Title: Epimerase domain-containing protein (orf19.14157), Candida albicans [Q59T49]

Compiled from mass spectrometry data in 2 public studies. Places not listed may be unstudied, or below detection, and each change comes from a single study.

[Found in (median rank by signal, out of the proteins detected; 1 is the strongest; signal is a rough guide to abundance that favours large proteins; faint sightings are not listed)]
- cultured cells	rank 1500 of 3300 (1 study)
- bone marrow-derived macrophages (Mus musculus with Candida albicans)	rank 6000 of 9300 (1 study)

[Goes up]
- Candida albicans SC5314 cells | YNB-NAG vs YNB minimal medium | 2.3× (n=4)